Homo sapiens AGFG2 Arf-GAP domain and FG repeat-containing protein 2

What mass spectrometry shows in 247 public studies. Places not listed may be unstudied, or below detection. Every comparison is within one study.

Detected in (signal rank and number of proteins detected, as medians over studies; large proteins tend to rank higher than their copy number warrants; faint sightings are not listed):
mature monocyte-derived dendritic cells (Homo sapiens with human herpesvirus 1)  #560 of 3800 (1 study)
mature monocyte-derived dendritic cells  #590 of 3800 (1 study)
monocyte-derived mature dendritic cells  #620 of 3900 (1 study)
mature monocyte-derived dendritic cells (Homo sapiens with human herpesvirus 2)  #630 of 3800 (1 study)
monocyte-derived mature dendritic cells (Homo sapiens with Human alphaherpesvirus 2)  #720 of 3900 (1 study)
monocyte-derived mature dendritic cells (Homo sapiens with Human alphaherpesvirus 1)  #730 of 3900 (1 study)
cultured adipocytes  #1000 of 6000 (1 study)
prostate cancer organoids  #1600 of 7100 (1 study)
VL-17A cells  #1600 of 6100 (1 study)
Huh-7 Lunet cells  #1200 of 2700 (1 study)
Huh7 cells  #2000 of 7600 (7 studies, 1200 to 3400)
Huh7 cells (Homo sapiens with MERS coronavirus)  #2000 of 6900 (1 study)
Huh7 cells (Homo sapiens with Severe acute respiratory syndrome coronavirus 2)  #2100 of 7600 (1 study)
HepG2 cells  #2200 of 7000 (16 studies, middle half 1800 to 2800)
HMy2.C1R cells  #2400 of 7700 (1 study)
pancreatic islets  #2300 of 6900 (1 study)
T cells  #1900 of 4800 (2 studies, 1100 to 2800)
germinal vesicle oocytes  #2200 of 6000 (1 study)
SiHa cells (Homo sapiens with Human papillomavirus type 16)  #1900 of 3900 (1 study)
BT40 cells  #2200 of 4600 (1 study)
Caco-2 cells  #2700 of 6800 (3 studies, 2500 to 2700)
MKN45 cells  #1600 of 2400 (1 study)
LNCaP cells  #3100 of 8800 (1 study)
CA1 region of hippocampus  #2400 of 5300 (1 study)
HepaRG cells  #1600 of 2400 (1 study)
MD55A3 cells  #3000 of 7700 (1 study)
mammary epithelial and breast cancer cell lines  #2200 of 4300 (1 study)
HepAD38 cells  #2300 of 4400 (1 study)
liver endothelial cells  #3200 of 8400 (1 study)
pancreas  #2800 of 6300 (2 studies, 2400 to 3200)
Panc 10.05 cells  #2600 of 5500 (1 study)
dentate gyrus  #2500 of 4900 (1 study)
brain  #2700 of 5500 (2 studies, 2600 to 2800)
lymphoma cell lines  #3500 of 9100 (1 study)
coronary artery endothelial cells  #2500 of 4800 (2 studies, 2200 to 2800)
hepatocyte spheroids  #2200 of 3700 (1 study)
OE33 cells  #2200 of 3700 (1 study)
articular chondrocytes  #3100 of 7200 (1 study)
exocrine pancreas  #3100 of 6700 (1 study)
aortic endothelial cells  #3000 of 6100 (2 studies, 2300 to 3600)
lung endothelial cells  #3500 of 8500 (1 study)
substantia nigra  #2700 of 5200 (1 study)
CD8+ CAR-T cells  #3100 of 6400 (1 study)
SUM159PT cells  #3200 of 6800 (2 studies, 3000 to 3400)
CD4+CCR6+ T cells  #2800 of 5000 (1 study)
luminal progenitor cells  #3000 of 5800 (1 study)
primary hepatocytes  #2900 of 5400 (2 studies, 2600 to 3200)
endothelial colony forming cells  #3600 of 8300 (1 study)
MDA-MB-231 cells  #3300 of 7000 (9 studies, middle half 2500 to 3900)
hippocampus  #2600 of 4200 (3 studies, 2000 to 2600)
Calu-3 cells (Homo sapiens with Severe acute respiratory syndrome coronavirus 2)  #3400 of 7400 (3 studies, 2600 to 4000)
liver spheroids  #3100 of 5900 (1 study)
PC-3 cells  #3800 of 9000 (1 study)
Caco-2 cells (Homo sapiens with Severe acute respiratory syndrome coronavirus 2)  #3100 of 6100 (2 studies, 2900 to 3400)
kidney endothelial cells  #3700 of 8500 (1 study)
lung microvascular endothelial cells  #2700 of 4600 (1 study)
cardiac endothelial cells  #3700 of 8400 (1 study)
Huh7 cells (Homo sapiens with SARS coronavirus)  #3300 of 6500 (1 study)
liver  #3000 of 5200 (10 studies, middle half 2300 to 3200)
293T cells  #3600 of 7600 (1 study)
cardiac fibroblasts  #2600 of 3900 (1 study)
HPAC cells  #3200 of 6100 (1 study)
A549 cells (Homo sapiens with Severe acute respiratory syndrome coronavirus 2)  #3200 of 6000 (2 studies, 2600 to 3900)
2-cell embryo  #3200 of 6100 (1 study)
iPSC-derived endothelial cells  #3400 of 6700 (1 study)
hepatocytes  #2900 of 4600 (2 studies, 2300 to 3400)
EBC-1 cells  #3500 of 7100 (1 study)
cerebral cortex  #3300 of 6100 (2 studies, 2500 to 4100)
OECM-1 cells  #3500 of 6700 (1 study)
pancreatic neuroendocrine neoplasm  #3600 of 7000 (1 study)
dermal lymphatic endothelial cells  #2900 of 4600 (1 study)
293T cells (Homo sapiens with Severe acute respiratory syndrome coronavirus 2)  #3700 of 7600 (1 study)
liver sinusoidal endothelial cells  #3500 of 6800 (1 study)
prefrontal cortex  #4000 of 8500 (1 study)
A549 cells (Homo sapiens with Simian adenovirus Y25 with Severe acute respiratory syndrome coronavirus 2)  #3500 of 6400 (1 study)
Calu-3 cells  #3800 of 7400 (2 studies, 3600 to 4000)
HFFF2 cells (Homo sapiens with Human betaherpesvirus 5)  #3700 of 6800 (1 study)
RS4;11 cells  #3400 of 5800 (1 study)
A549 cells  #3900 of 7400 (11 studies, middle half 3200 to 4600)
endothelial cells  #3000 of 4300 (1 study)
Hs 578T cells  #3400 of 5500 (1 study)
lung tumor  #3700 of 6800 (2 studies, 3000 to 4500)
colon goblet cells  #3700 of 6800 (1 study)
brain endothelial cells  #4200 of 8500 (1 study)
NCI-H660 cells  #4400 of 9500 (1 study)
Ramos cells  #3100 of 4500 (1 study)
vertebra bone marrow  #3400 of 5400 (1 study)
entorhinal cortex  #3200 of 4800 (1 study)
NCI-H929 cells  #4300 of 8500 (1 study)
SW480 cells  #4300 of 8500 (3 studies, 4200 to 4700)
synovial membrane  #3900 of 7000 (1 study)
GAMG cells  #4000 of 7400 (1 study)
skin  #3300 of 4800 (1 study)
A431 cells  #4200 of 7900 (1 study)
UT-7 cells  #3600 of 5900 (1 study)
exocrine pancreas parenchyma  #3700 of 5900 (1 study)
A549-ACE2 cells (Homo sapiens with Severe acute respiratory syndrome-related coronavirus)  #3600 of 5700 (1 study)
EA.hy926 cells  #4300 of 7900 (2 studies, 3300 to 5200)
tumor  #3800 of 6200 (1 study)
skin organoid epidermis  #4100 of 7100 (1 study)
perirhinal cortex  #3400 of 4900 (1 study)
colorectal tumor  #4400 of 8000 (2 studies, 4200 to 4500)
fibroblasts (Homo sapiens with human cytomegalovirus)  #4000 of 6600 (1 study)
MDA-MB-468 cells  #5100 of 11000 (1 study)
A549-ACE2 cells  #3700 of 5700 (1 study)
SCaBER cells  #3600 of 5400 (1 study)
BT-20 cells  #4400 of 8100 (1 study)
BT-549 cells  #4100 of 7000 (1 study)
fibroblasts (Homo sapiens with Murine respirovirus)  #4200 of 7300 (1 study)
HFFF2 cells  #4000 of 6700 (1 study)
AsPC-1 cells  #4000 of 6700 (1 study)
melanoma cells  #4300 of 7400 (1 study)
myocardium  #3800 of 6000 (1 study)
RC-K8 cells  #4400 of 7800 (1 study)
glioblastoma cells  #4600 of 8700 (2 studies, 4600 to 4700)
memory T cells  #3700 of 5500 (1 study)
fibroblasts  #4300 of 7300 (1 study)
LNCaP AI cells  #4100 of 6700 (1 study)
A549-ACE2 cells (Homo sapiens with Severe acute respiratory syndrome coronavirus 2)  #3800 of 5700 (1 study)
SK-MEL-28 cells  #5200 of 11000 (1 study)
GP2d cells  #4000 of 6200 (1 study)
ovarian tumor  #4800 of 8900 (1 study)
OCI-AML3 cells  #3900 of 6000 (1 study)
T47D cells  #4200 of 6900 (1 study)
placenta barrier model  #4300 of 7000 (1 study)
umbilical vein endothelial cells  #4100 of 6500 (1 study)
MFM223 and MDA-MB-231 cells  #4300 of 6900 (1 study)
low-grade serous ovarian carcinoma cell lines  #3800 of 5500 (1 study)
blood outgrowth endothelial cells  #4700 of 8300 (1 study)
PANC-1 cells  #4600 of 7800 (3 studies, 3400 to 4700)
A375 cells  #4400 of 7400 (4 studies, 2800 to 5200)
testis  #3900 of 5700 (1 study)
U2OS cells  #4400 of 7400 (3 studies, 4200 to 5600)
adrenal gland  #4300 of 6900 (2 studies, 4100 to 4500)
1BR3-hTERT cells  #4500 of 7400 (1 study)
HT-1080 cells  #4700 of 8200 (1 study)
LM2 cells  #4400 of 7100 (1 study)
HUVEC  #4500 of 7500 (4 studies, 2200 to 5400)
cholangiocytes  #4500 of 7500 (1 study)
peripheral blood mononuclear cells  #4200 of 6300 (2 studies, 3900 to 4500)
osteoblasts  #4400 of 7100 (1 study)
A549 cells (Homo sapiens with Influenza A virus)  #4600 of 7300 (2 studies, 3200 to 6000)
HEK293T cells  #4300 of 6400 (3 studies, 4200 to 4300)
H441 cells  #4700 of 7700 (2 studies, 4300 to 5100)
A549-hACE2 cells  #4400 of 6700 (1 study)
Hep3B2.1-7 cells  #4400 of 6600 (1 study)
MIA PaCa-2 cells  #4800 of 7800 (2 studies, 3600 to 5900)
Flp-In T-REx 293 cells  #4900 of 8300 (1 study)
Jurkat cells  #4700 of 7500 (3 studies, 4400 to 5600)
Flp-In 293 cells  #4800 of 7700 (1 study)
bone marrow mesenchymal stem cells  #4600 of 7100 (1 study)
A549-hACE2 cells (Homo sapiens with Severe acute respiratory syndrome coronavirus 2)  #4500 of 6700 (1 study)
HT-29 cells  #5300 of 9100 (3 studies, 2500 to 5700)
MAST109 cells  #5200 of 8700 (1 study)
mesenchymal stem cells  #4900 of 7500 (1 study)
NCI-H1975 cells  #5100 of 7900 (1 study)
induced pluripotent stem cells  #4900 of 7300 (1 study)
MCF7 cells  #5200 of 8100 (4 studies, 3900 to 6000)
colon organoids  #5000 of 7400 (1 study)
iPSC-derived macrophages  #5600 of 9100 (1 study)
medulloblastoma  #5500 of 8200 (1 study)
trophectoderm-like cells  #5600 of 8600 (1 study)
SH-SY5Y cells  #5400 of 7900 (2 studies, 4800 to 5900)
T-REx-293 cells  #5800 of 8900 (1 study)
medulloblastoma tumor  #5600 of 8300 (1 study)
KCNR cells  #5700 of 8700 (1 study)
HEK293 cells  #5900 of 9200 (3 studies, 4600 to 6400)
SK-MEL-2 cells  #5500 of 8000 (1 study)
SW1463 cells  #5700 of 8600 (1 study)
head and neck squamous cell carcinoma tumor  #5900 of 9200 (1 study)
Mast97 cells  #5800 of 8700 (1 study)
Merkel cell carcinoma xenograft tumor (Homo sapiens with Mus musculus)  #6500 of 11000 (1 study)
MM.1S cells  #5800 of 8300 (1 study)
HCT116 cells  #6400 of 9700 (2 studies, 5900 to 6900)
LS180 cells  #7000 of 11000 (1 study)
prostate cancer cells  #6600 of 9600 (1 study)
1321N1 cells  #7100 of 11000 (1 study)

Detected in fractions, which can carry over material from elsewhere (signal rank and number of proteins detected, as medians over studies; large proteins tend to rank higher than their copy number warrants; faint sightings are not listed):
virions (Zaire ebolavirus with Homo sapiens)  #890 of 3300 (1 study)

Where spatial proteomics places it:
cytoplasm  liver
cytosol  SGBS adipocytes
plasma membrane  A549 cells

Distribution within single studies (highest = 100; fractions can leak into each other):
HCC1954 cells 100, HCC70 cells 95, HCC1937 cells 90, SK-BR-3 cells 64, down to LCC2 cells 45
HCC1937 cells 100, MDA-MB-468 cells 46, MDA-MB-231 cells 43, SUM185PE cells 36, down to MDA-MB-453 cells 26
RS4;11 cells 100, UT-7 cells 40, OCI-AML3 cells 34, SKM-1 cells 23, down to SD-1 cells 16
TALL-104 cells 100, COG-LL-356h cells 74, CCRF-SB cells 71, COG-LL-394h cells 50, down to 697 cells 19
HUVEC 100, iPSC-derived endothelial cells 44, induced pluripotent stem cells 16
Huh7 cells 100, PLC/PRF/5 cells 41, HepG2 cells 38, Hep3B cells 31, down to HLE cells 7
Panc 10.05 cells 100, HPAC cells 69, AsPC-1 cells 44, PANC-1 cells 30, down to MIA PaCa-2 cells 8
MOLM-16 cells 100, K562 cells 32, NOMO-1 cells 29

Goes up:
human A549 lung adenocarcinoma cells | dexamethasone (1 µM, 48 h) vs untreated | 3.1× (n=4)
human ASC/TERT1 adipose-derived mesenchymal stem cells carrying an empty vector | osteogenic induction for 14 days vs growth medium (day 0), mock control cells | 2× (n=3)
human ASC/TERT1 adipose-derived mesenchymal stem cells carrying a control shRNA vector | osteogenic induction for 14 days vs growth medium (day 0), control shRNA cells | 1.7× (n=3)
primary B cells isolated from human peripheral blood and cultured | EBV infection (14 days) vs uninfected | 1.4× (n=3)
primary B cells isolated from human peripheral blood and cultured | EBV infection (28 days) vs uninfected | 1.9× (n=3)
human C3A hepatocellular carcinoma cells | 3D culture vs 2D culture | 1.6× (n=3)
patient-derived GNS166 glioma stem cells cultured as adherent neural stem cell cultures | 5 µM FRB44 vs untreated | 2.2× (n=4)
patient-derived GNS166 glioma stem cells cultured as adherent neural stem cell cultures | 5 µM FRB56 vs untreated | 2.4× (n=4)
human GSC456 glioblastoma stem cells | YRDC knockdown vs control knockdown, both in high threonine medium | 1.4× (n=4)
human HEK293T cells | chronic heat stress 39 °C for 4 days vs 37 °C, Hsp90α knockout | 1.5× (n=3)
human hematopoietic stem cells cultured ex vivo | day 11 vs day 7 of culture | 3.4× (n=4)
induced hepatocytes differentiated from human iPSCs in culture vs human induced pluripotent stem cells | induced hepatocytes vs iPSCs, both control | 4.6× (n=5)
H9 human embryonic stem cells differentiating into induced neurons by NGN2 induction | day 1 vs day 0 of neuronal differentiation | 1.8× (n=2)
H9 human embryonic stem cells differentiating into induced neurons by NGN2 induction | day 2 vs day 0 of neuronal differentiation | 2.9× (n=2)
H9 human embryonic stem cells differentiating into induced neurons by NGN2 induction | day 4 vs day 0 of neuronal differentiation | 2.1× (n=2)
H9 human embryonic stem cells differentiating into induced neurons by NGN2 induction | day 6 vs day 0 of neuronal differentiation | 1.7× (n=2); this study has 3 more such comparisons
human iPSC-derived endothelial cells vs human induced pluripotent stem cells | iPSC-derived endothelial cells (day 21) vs undifferentiated iPSCs | 2.7× (n=3)
human induced pluripotent stem cells differentiated into keratinocytes in culture | day 17 of differentiation vs day 0 | 1.8× (n=5)
human KOLF2.1J iPSCs differentiated into neurons in culture | day 10 of neuronal differentiation vs undifferentiated iPSCs | 2.6× (n=5)
human KOLF2.1J iPSCs differentiated into neurons in culture | day 14 of neuronal differentiation vs undifferentiated iPSCs | 3× (n=5)
human KOLF2.1J iPSCs differentiated into neurons in culture | day 21 of neuronal differentiation vs undifferentiated iPSCs | 4.4× (n=5)
human KOLF2.1J iPSCs differentiated into neurons in culture | day 28 of neuronal differentiation vs undifferentiated iPSCs | 8.6× (n=5)
human Ff-I01 iPSCs differentiated into hepatocyte-like cells in 2D culture | day 4 of differentiation vs day 0 iPSCs | 5.7× (n=2)
human Ff-I01 iPSCs differentiated into hepatocyte-like cells in 2D culture | day 7 of differentiation vs day 0 iPSCs | 2.6× (n=3)
human Ff-I01 iPSCs differentiated into hepatocyte-like cells in 2D culture | day 9 of differentiation vs day 0 iPSCs | 1.9× (n=3)
human Ff-I01 iPSCs differentiated into hepatocyte-like cells in 2D culture | day 11 of differentiation vs day 0 iPSCs | 1.8× (n=3); this study has 3 more such comparisons
human K029A melanoma cells | chronic BRAF-inhibitor resistant vs parental, both DMSO-treated | 2.2× (n=3)
human MCF7 breast cancer cells | tamoxifen-resistant (TAMR) vs parental, both serum-starved and unstimulated | 2.4× (n=3)
human MDA-MB-231 breast cancer cells | palbociclib (7 days) vs DMSO, in serum-containing medium | 1.6× (n=2)
human MDA-MB-231 breast cancer cells | palbociclib (7 days) vs DMSO, serum-free medium for the last 24 h | 1.7× (n=3)
human MDA-MB-231 triple-negative breast cancer cells | radioresistant vs parental (radiosensitive) | 3.8× (n=3)
human high-grade serous ovarian cancer cells | MEK inhibitor (72 h) vs DMSO | 2× (n=3)
human PaTu-8902 pancreatic cancer cells | 5 uM brequinar (7 days) vs DMSO | 1.4× (n=3)
human RPE1 cells arrested in G1 with palbociclib | palbociclib alone (enlarged) vs palbociclib plus Torin1 for 6 days | 1.4× (n=3)
human VCaP prostate cancer cells after 2 days in hormone-deprived medium | 1 nM R1881 for 28 h vs DMSO | 1.9× (n=3)

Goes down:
human 1BR3-hTERT immortalized fibroblasts | 6 Gy irradiation (48 h) vs untreated, in PBRM1 knockout cells | 1.4× (n=2)
human 22Rv1 prostate cancer cells | PeS-9 (4 µM, 48 h) vs DMSO vehicle | 1.8× (n=3)
human 22Rv1 prostate cancer cells expressing CRISPRi | PTGES3 CRISPRi knockdown vs control sgRNA | 1.8× (n=3)
human A549-ACE2 cells | tubercidin vs DMSO, SARS-CoV infected | 1.6× (n=4)
adrenal gland tissue from children | adrenocortical tumour vs normal adrenal tissue | 1.5× (n=32)
brain tissue from human donors | c9+FTLD-TDP vs healthy control | 2.6× (n=10)
embryoid bodies differentiated from human H9 embryonic stem cells vs human H9 embryonic stem cells | embryoid body differentiation vs undifferentiated stem cells | 1.9× (n=3)
FACS-sorted erythroid cells from in vitro differentiation of human CD34+ hematopoietic stem and progenitor cells | orthochromatic stage vs polychromatophilic stage | 1.6× (n=4)
human HCCLM3 hepatocellular carcinoma cells | TGFB1 (10 ng/mL, 48 h) vs untreated | 3.2× (n=3)
human HCT-116 colon cancer cells | CB039 (24 h) vs DMSO | 1.6× (n=4)
human induced pluripotent stem cells 201B7 vs human dermal fibroblasts HDF1388 in culture | iPSC 201B7 vs parental dermal fibroblasts | 6.2× (n=3)
laser-microdissected inner epidermis (excluding stratum corneum) of human skin biopsies | lesional vs non-lesional skin of psoriasis patients | 2.5× (n=8)
laser-microdissected inner epidermis (excluding stratum corneum) of human skin biopsies | lesional psoriasis skin vs healthy control skin | 3.2× (n=8)
human K562 chronic myeloid leukemia cells and their imatinib-resistant derivative ImR | imatinib-resistant ImR vs parental K562, both drug-free | 1.5× (n=4)
immortalized human KM155C25 skeletal muscle satellite cells | differentiation day 3 (72 h) vs proliferating myoblasts (day -1) | 1.4× (n=3)
immortalized human KM155C25 skeletal muscle satellite cells | differentiation day 4 (96 h) vs proliferating myoblasts (day -1) | 1.6× (n=3)
human LNCaP cells | compound T (48 h) vs DMSO | 1.5× (n=3)
human MCF-7 breast cancer cells FACS-sorted from 3D spheroids | co-culture with neural progenitor cells vs spheroids alone | 1.8× (n=4)
human MCF7 breast cancer cells | STARD7 shRNA knockdown vs control shRNA | 1.9× (n=3)
human MCF-7 breast cancer cells | human plasma-like medium vs conventional DMEM, both in 2D culture | 1.8× (n=4)
human NCI-H1944 lung adenocarcinoma cells | IFN-γ (48 h) vs no IFN-γ, both with negative control siRNA | 1.4× (n=3)
human NCI-H1944 lung adenocarcinoma cells | IFN-γ (48 h) vs no IFN-γ, both with PTP4A1 siRNA | 1.3× (n=3)
human PANC-1 pancreatic carcinoma cells | vvDD-IL2 vaccinia virus infection vs mock | 1.4× (n=4)
in vitro differentiated human SGBS adipocytes | rosiglitazone vs DMSO (4 days) | 1.6× (n=4)
in vitro differentiated human SGBS adipocytes | 10 µM TBBPS vs DMSO (4 days) | 1.5× (n=4)
in vitro differentiated human SGBS adipocytes | 10 µM TCBPA vs DMSO (4 days) | 1.6× (n=4)
in vitro differentiated human SGBS adipocytes | rosiglitazone vs DMSO (8 days) | 1.7× (n=3); this study has 4 more such comparisons
full-thickness skin biopsies from leg wounds of healthy older adults | 2 days after wounding vs 1 day after wounding | 2.4× (n=14)
full-thickness skin biopsies from leg wounds of healthy older adults | 7 days after wounding vs 1 day after wounding | 3.2× (n=14)
human umbilical vein endothelial cells (HUVEC) cultured under flow or static conditions | laminar shear stress vs static | 1.8× (n=4)
human UM-Chor1 chordoma cells expressing Cas9 | TBXT-inhibiting DARPin D4 vs control DARPin E3_5, both with IGFBP3 knockout | 1.7× (n=3)

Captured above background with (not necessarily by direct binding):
anti-p53 (DO1) RIME pull-downs from nuclei of human HepG2 cells | p53 pull-down vs IgG control, in starvation medium | quantified only in p53 starvation (n=3)
streptavidin pull-downs of biotinylated proteins from human U87-MG cells expressing doxycycline-induced MX2 constructs with TurboID | MX2-TurboID fusion vs TurboID released from MX2 (T2A control), no interferon | 3.6× (n=4)
streptavidin pull-downs of biotinylated proteins from human U87-MG cells expressing doxycycline-induced MX2 constructs with TurboID | MX2-TurboID fusion vs TurboID released from MX2 (T2A control), both infected with HSV-1 | 4× (n=4)

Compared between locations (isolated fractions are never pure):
Homo sapiens CD4+ T cells | nucleus vs cytosol, resting cells | 3.5× lower (n=3)
Homo sapiens CD4+ T cells | membrane/organelle fraction vs cytosol, resting cells | 2.3× lower (n=3)
Homo sapiens | hepatic stellate cells vs hepatocytes | 8.5× lower (n=3)
Homo sapiens | HepG2 cells vs PH5CH hepatocytes | 3.8× higher (n=3)
Homo sapiens | HUVECs vs iPSCs | 5.9× higher (n=3)
Homo sapiens | islets vs exocrine tissue, non-pregnant | 1.5× higher (n=6)

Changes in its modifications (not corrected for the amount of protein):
S216 phosphorylation (O95081): human BL-2 Burkitt lymphoma cells | 30 min anti-IgM stimulation vs unstimulated, both with DMSO solvent | 2.9× higher (n=2)
S217 phosphorylation (O95081): human BL-2 Burkitt lymphoma cells | 30 min anti-IgM stimulation vs unstimulated, both with DMSO solvent | 1.5× higher (n=2)
S451 phosphorylation (O95081): human HepG2 cells | 10% serum (10 min) vs untreated | 1.9× higher (n=4)
S451 phosphorylation (O95081): human ML-1 cells | 10% serum (10 min) vs untreated | 1.6× higher (n=4)
S468 phosphorylation (O95081): human HepG2 cells | 10% serum (10 min) vs untreated | 2.5× higher (n=4)
S85 phosphorylation (O95081): human HepG2 cells | 10% serum (10 min) vs untreated | 9.5× higher (n=4)